**Ras-related protein Rab-5B (Rab5b) in Mus musculus (entries 1 to 189 of 379)**

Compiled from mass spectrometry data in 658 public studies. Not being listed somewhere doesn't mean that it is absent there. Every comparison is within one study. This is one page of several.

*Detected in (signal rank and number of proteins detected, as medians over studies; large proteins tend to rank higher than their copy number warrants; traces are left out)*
tendon  #210 of 2300 (1 study)
stomach  #510 of 7700 (3 studies, 450 to 1100)
astrocytes  #570 of 6800 (2 studies, 200 to 950)
thoracic aorta  #690 of 7900 (1 study)
inhibitory forebrain neurons  #510 of 3800 (1 study)
gonadal adipose tissue  #670 of 6400 (1 study)
primary neurons  #800 of 9200 (1 study)
subcutaneous white adipose tissue  #670 of 6100 (3 studies, 560 to 890)
germinal vesicle oocytes  #540 of 3800 (2 studies, 130 to 950)
kidney tubules  #690 of 6100 (2 studies, 470 to 900)
glomeruli  #920 of 9700 (1 study)
brainstem  #650 of 5000 (2 studies, 270 to 1000)
colon (Mus musculus with Citrobacter rodentium)  #640 of 4700 (1 study)
Y1 cells  #570 of 3400 (1 study)
superior mesenteric artery  #480 of 2400 (1 study)
tibialis anterior muscle  #430 of 2000 (3 studies, 400 to 960)
large intestine  #840 of 7300 (1 study)
liver-recruited macrophages  #690 of 4600 (1 study)
small mesenteric artery  #350 of 1100 (1 study)
kidney glomerulus  #1000 of 8800 (1 study)
brain interstitial fluid  #260 of 510 (1 study)
ventral tegmental area  #660 of 3200 (1 study)
midbrain  #870 of 5100 (1 study)
J774A.1 cells  #950 of 5900 (1 study)
dorsal root ganglion  #1100 of 7900 (3 studies, 800 to 1300)
middle cerebral artery  #410 of 1100 (1 study)
cortico-hippocampal neurons  #780 of 3800 (1 study)
microglia  #1000 of 6000 (9 studies, middle half 680 to 1200)
frontal cortex  #850 of 4200 (3 studies, 390 to 1000)
striatum  #900 of 4700 (11 studies, middle half 800 to 1200)
cultured microglia  #1100 of 7000 (1 study)
aortic root  #660 of 2400 (1 study)
hepatoma cells  #1300 of 8600 (1 study)
hypothalamus  #850 of 3900 (9 studies, middle half 810 to 1200)
glomerulus  #880 of 4100 (4 studies, 480 to 2700)
thalamus  #1300 of 8800 (1 study)
pancreatic cancer organoids  #990 of 5100 (1 study)
IMG microglial cells  #1200 of 7700 (2 studies, 880 to 1600)
hematopoietic progenitor cells  #1200 of 6600 (1 study)
late 1-cell embryo  #1100 of 5200 (2 studies, 540 to 1600)
peritoneal macrophages  #1200 of 6800 (1 study)
late 2-cell embryo  #1100 of 5200 (2 studies, 510 to 1600)
brain endothelial cells  #970 of 4300 (5 studies, 670 to 1200)
spermatocytes  #1200 of 7000 (1 study)
blastocyst  #1000 of 4400 (3 studies, 900 to 1800)
nucleus pulposus  #990 of 4300 (1 study)
dentate gyrus  #940 of 3800 (2 studies, 780 to 1100)
olfactory bulb  #920 of 3600 (3 studies, 630 to 1600)
corpus callosum  #1100 of 5100 (2 studies, 500 to 1700)
Hoxb8-derived macrophages  #1100 of 5100 (2 studies, 960 to 1300)
aorta  #930 of 3600 (5 studies, 700 to 2400)
mast cells  #1300 of 6600 (1 study)
cerebral microvessels  #770 of 2300 (1 study)
hepatocytes  #1100 of 4900 (4 studies, 630 to 3400)
gastrocnemius muscle  #890 of 3100 (6 studies, 430 to 1800)
cecal submucosal edema  #740 of 2100 (1 study)
hippocampal graft (Homo sapiens with Mus musculus)  #1400 of 7600 (1 study)
Hepa 1-6 cells  #1300 of 6100 (2 studies, 1000 to 1500)
hippocampal neurons  #1400 of 7300 (2 studies, 1300 to 1500)
MII oocytes  #1200 of 5200 (3 studies, 760 to 2200)
morula  #1100 of 4300 (2 studies, 690 to 1500)
sciatic nerve  #1200 of 5500 (6 studies, 1100 to 1700)
spinal cord macrophages  #1500 of 8400 (1 study)
bone marrow  #1500 of 7600 (2 studies, 700 to 2200)
nucleus accumbens  #990 of 3400 (2 studies, 900 to 1100)
alveolar macrophages  #1100 of 4000 (1 study)
primary myoblasts  #1300 of 6000 (1 study)
prefrontal cortex  #1300 of 5600 (4 studies, 1100 to 2600)
MEF cells  #1200 of 5100 (1 study)
intestinal smooth muscle  #540 of 960 (1 study)
epididymal white adipose tissue  #1200 of 4800 (5 studies, 810 to 2000)
round spermatids  #1400 of 6100 (2 studies, 890 to 1900)
cerebellum  #1200 of 4500 (10 studies, middle half 1100 to 1500)
blood myeloid cells  #1400 of 6000 (1 study)
small intestine epithelium  #1200 of 4900 (1 study)
Hoxb8-derived neutrophils  #1100 of 3900 (1 study)
mini-oocytes  #1400 of 6000 (1 study)
lung  #1300 of 5400 (18 studies, middle half 850 to 1800)
tenocytes  #1500 of 6200 (1 study)
cultured hippocampal neurons  #1200 of 4400 (1 study)
cortex  #1100 of 3400 (4 studies, 200 to 1800)
fibroblasts  #1600 of 7900 (1 study)
mesangial cells  #1100 of 3500 (1 study)
skeletal muscle fibers  #800 of 1800 (1 study)
lung neutrophils  #1200 of 4000 (2 studies, 1000 to 1300)
oocytes  #1000 of 2800 (6 studies, 540 to 1200)
aortic arch  #770 of 1700 (1 study)
BMA3.1A7 cells  #1400 of 5500 (1 study)
cardiomyocytes  #1400 of 5800 (2 studies, 1100 to 1800)
brain  #1300 of 5100 (41 studies, middle half 880 to 1700)
femur  #1500 of 6200 (1 study)
8-cell embryo  #950 of 2400 (3 studies, 610 to 1300)
C2C12 myotubes  #1200 of 3700 (4 studies, 960 to 2600)
spinal cord  #1100 of 3300 (5 studies, 700 to 1700)
retina  #1300 of 4400 (13 studies, middle half 1200 to 1600)
forebrain excitatory neurons  #1300 of 4700 (1 study)
hippocampus  #1300 of 4300 (42 studies, middle half 820 to 1600)
bone marrow-derived macrophages (Mus musculus with Mycobacterium avium)  #910 of 2100 (1 study)
pancreatic islets  #1500 of 5700 (6 studies, 1100 to 2000)
4-cell embryo  #900 of 2000 (3 studies, 570 to 1200)
bEnd.3 cells  #1500 of 5300 (2 studies, 1300 to 1700)
lens fiber cells  #960 of 2300 (1 study)
cancer-associated fibroblasts  #1500 of 5500 (1 study)
glomerular endothelial cells  #1300 of 4000 (1 study)
calvaria  #1400 of 4600 (1 study)
macrophages  #1500 of 5500 (2 studies, 1100 to 1900)
cortical neurons  #1400 of 4900 (9 studies, middle half 1100 to 1800)
peritoneal mast cells  #1400 of 4700 (1 study)
cerebral cortex  #1400 of 4800 (14 studies, middle half 870 to 1800)
oocytes and preimplantation embryos  #1100 of 2600 (1 study)
skeletal muscle  #1300 of 3700 (10 studies, middle half 870 to 1700)
pelvis  #1600 of 6100 (1 study)
TtT/GF cells  #930 of 2000 (1 study)
circle of Willis  #1300 of 4000 (1 study)
gastric epithelial cells  #1400 of 4400 (1 study)
bone marrow-derived macrophages  #1300 of 3600 (13 studies, middle half 940 to 1700)
forearm bone  #1700 of 6400 (1 study)
motor cortex  #980 of 2100 (1 study)
splenic red pulp macrophages  #1700 of 6400 (1 study)
pancreas  #1800 of 7000 (3 studies, 1200 to 1900)
right atrium  #1600 of 5500 (2 studies)
liver endothelial cells  #1400 of 4100 (1 study)
subcutaneous adipose tissue  #1700 of 6200 (2 studies, 1400 to 2000)
T cells  #1700 of 6100 (3 studies, 740 to 4100)
brown adipose tissue  #1400 of 3800 (12 studies, middle half 1100 to 1500)
pulmonary artery smooth muscle cells  #1000 of 2200 (1 study)
adipose tissue  #1800 of 6500 (1 study)
spleen  #1800 of 6300 (12 studies, middle half 830 to 2000)
Neuro-2a cells  #1800 of 6900 (3 studies, 1400 to 2000)
quadriceps muscle  #1500 of 4700 (2 studies)
forebrain  #1900 of 7600 (1 study)
left atrium  #1600 of 5300 (2 studies)
heart  #1500 of 4200 (27 studies, middle half 1000 to 1900)
gonadal white adipocytes  #2000 of 7600 (1 study)
γδT17 cells  #1800 of 6100 (1 study)
medial prefrontal cortex  #1100 of 2400 (1 study)
C2C12 cells  #1800 of 6100 (2 studies, 1500 to 2000)
full-grown oocytes  #1300 of 3200 (2 studies, 1300 to 1400)
natural killer cells  #1600 of 4600 (2 studies, 1400 to 1700)
hippocampal CA pyramidal cell layer  #1400 of 3800 (1 study)
visceral adipose tissue  #1900 of 6300 (2 studies, 1400 to 2300)
reticulocytes  #1100 of 2000 (1 study)
cortical cultures  #1500 of 4200 (1 study)
immortalized bone marrow-derived macrophages  #1700 of 4900 (2 studies, 1000 to 2300)
paw skin  #2000 of 6900 (2 studies, 1500 to 2500)
embryonic fibroblasts  #1900 of 6400 (20 studies, middle half 1700 to 2400)
Purkinje cells  #1200 of 2600 (1 study)
embryonic cerebral cortex  #1900 of 6200 (2 studies, 1600 to 2200)
metaphase II oocytes  #980 of 1600 (1 study)
soleus muscle  #1700 of 4600 (4 studies, 920 to 2000)
monocytic MDSCs  #1100 of 1900 (1 study)
activated B cells  #2200 of 7800 (2 studies, 1800 to 2500)
left ventricle  #1700 of 4900 (4 studies, 970 to 2000)
medial forebrain bundle  #950 of 1500 (1 study)
mIMCD-3 cells  #1800 of 5100 (2 studies, 1300 to 2200)
intestine  #2200 of 7600 (3 studies, 990 to 3700)
peripheral nerve  #1400 of 2900 (1 study)
marginal zone B cells  #1800 of 4900 (1 study)
leukemia stem cells  #2000 of 6100 (2 studies, 500 to 3400)
splenic marginal zone B cells  #1800 of 4900 (1 study)
cortical neurons (Mus musculus with West Nile virus)  #1800 of 4800 (1 study)
pancreatic cancer cells  #2100 of 7100 (1 study)
dentate gyrus granule cell layer  #1600 of 3700 (1 study)
2-cell embryo  #1100 of 1800 (2 studies, 960 to 1200)
ventral mesencephalon  #980 of 1500 (1 study)
1-cell embryo  #1100 of 2000 (2 studies, 980 to 1300)
podocytes  #1900 of 5500 (2 studies, 1400 to 2400)
sperm  #1700 of 4600 (2 studies, 1600 to 1900)
cortical cultures (Mus musculus with Human alphaherpesvirus 1)  #1700 of 4100 (1 study)
kidney  #1900 of 5200 (24 studies, middle half 1500 to 2500)
mixed forebrain culture  #1500 of 3300 (1 study)
kidney abscess (Mus musculus with Staphylococcus aureus)  #1200 of 2100 (1 study)
lymph node fibroblastic reticular cells  #1400 of 2800 (1 study)
neural retina  #2100 of 6200 (2 studies, 1500 to 2700)
kidney cortex  #1100 of 1800 (1 study)
granulosa cells  #1500 of 3200 (1 study)
osteoclasts  #1600 of 3400 (1 study)
liver  #1900 of 5200 (69 studies, middle half 1500 to 2500)
AML cells  #2000 of 5600 (1 study)
rectus femoris muscle  #1400 of 2700 (1 study)
right ventricle  #1900 of 4900 (3 studies, 1600 to 1900)
distal colon  #2100 of 6000 (1 study)
muscle  #1600 of 3500 (2 studies, 1500 to 1800)
bone marrow neutrophils  #1800 of 4000 (3 studies, 1200 to 2100)
lung fibroblasts  #2300 of 7100 (1 study)
prostate  #1500 of 3100 (2 studies, 1500 to 1600)
bone marrow monocytes  #1800 of 4100 (1 study)
GT1-7 cells  #1700 of 3700 (1 study)
B cells  #2300 of 6800 (2 studies, 1500 to 3000)